## U3 small nucleolar RNA-associated protein 14 homolog A (UTP14A) in Sus scrofa

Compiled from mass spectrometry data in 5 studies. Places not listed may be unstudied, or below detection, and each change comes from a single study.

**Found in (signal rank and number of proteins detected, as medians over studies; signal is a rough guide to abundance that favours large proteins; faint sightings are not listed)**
- pancreatic ductal organoids	no. 2600 of 8300 (1 study)
- anterior pituitary cells	no. 3000 of 6400 (1 study)
- granulosa cells	no. 2700 of 4300 (1 study)
- pancreas	no. 4000 of 6500 (2 studies, 3800 to 4300)